## Fhip2a, FHF complex subunit HOOK interacting protein 2A, Rattus norvegicus

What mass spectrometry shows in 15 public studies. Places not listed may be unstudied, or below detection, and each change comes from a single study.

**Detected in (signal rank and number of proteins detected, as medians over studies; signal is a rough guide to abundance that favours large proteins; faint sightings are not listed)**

PC12 cells; #1700 of 3900 (1 study)
frontal cortex; #2900 of 6700 (1 study)
RCS cells; #2100 of 3400 (1 study)
spinal cord; #3500 of 7100 (1 study)
NR8383 cells; #3300 of 6000 (1 study)
bone marrow mesenchymal stromal cells; #4000 of 7300 (1 study)
neurointermediate lobe of pituitary; #3900 of 6800 (1 study)
submandibular gland; #3200 of 4700 (1 study)
cortical neurons; #3200 of 4700 (1 study)
cultured neuronal cells; #3900 of 6300 (1 study)
hippocampus; #4700 of 8000 (3 studies, 3700 to 4900)
INS-1E cells; #5500 of 10000 (1 study)

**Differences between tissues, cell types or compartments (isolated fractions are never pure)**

membrane fraction vs total lysate [Rattus norvegicus INS-1E cells]: 3.1x lower (n=3)

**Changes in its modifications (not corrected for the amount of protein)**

S187 phosphorylation (D4A3I5): thapsigargin vs untreated [differentiated rat L6 myotubes]: 3.1x higher (n=4)
S190 phosphorylation (D4A3I5): thapsigargin vs untreated [differentiated rat L6 myotubes]: 3.4x higher (n=4)